Felis catus A0ABI7ZTK3 (DENN domain containing 6A)

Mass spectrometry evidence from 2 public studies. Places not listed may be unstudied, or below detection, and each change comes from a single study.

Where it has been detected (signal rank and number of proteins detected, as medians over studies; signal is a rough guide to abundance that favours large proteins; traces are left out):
* brain  rank 720 of 1300 (1 study)
* renal cortex  rank 1100 of 2600 (1 study)
* renal medulla  rank 1100 of 2400 (1 study)